Title: Francisella tularensis FTN_1049 (Oxidoreductase)

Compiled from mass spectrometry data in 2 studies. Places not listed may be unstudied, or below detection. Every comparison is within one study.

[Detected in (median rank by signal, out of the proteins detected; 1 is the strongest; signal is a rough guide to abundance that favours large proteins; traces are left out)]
* cultured cells [#210 of 1300 (1 study)]

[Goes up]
* lpxD1 null mutant vs wild type, both at 18 °C, in membrane-enriched fraction of Francisella tularensis subsp. novicida U112 cultures: 2.6x (n=3)
* lpxD1 null mutant vs wild type, both at 21 °C, in membrane-enriched fraction of Francisella tularensis subsp. novicida U112 cultures: 3x (n=3)